Title: Os01g0144100 Os01g0144100 protein in Oryza sativa

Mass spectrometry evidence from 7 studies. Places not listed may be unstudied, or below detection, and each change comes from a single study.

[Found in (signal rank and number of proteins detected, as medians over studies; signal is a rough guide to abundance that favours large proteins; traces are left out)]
* leaf  #1200 of 7500 (5 studies, 270 to 2700)
* seedling  #890 of 4200 (1 study)
* shoot (Oryza sativa with Rhizoctonia solani)  #920 of 4300 (1 study)
* shoot  #930 of 4300 (1 study)

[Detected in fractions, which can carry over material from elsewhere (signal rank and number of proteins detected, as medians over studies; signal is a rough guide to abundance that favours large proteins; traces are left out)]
* shoot, extracellular vesicles (Oryza sativa with Rhizoctonia solani)  #830 of 3300 (1 study)
* shoot, extracellular vesicles  #1100 of 3900 (1 study)

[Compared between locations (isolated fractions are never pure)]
* Oryza sativa | seed vs leaf | 3.4× lower (n=3)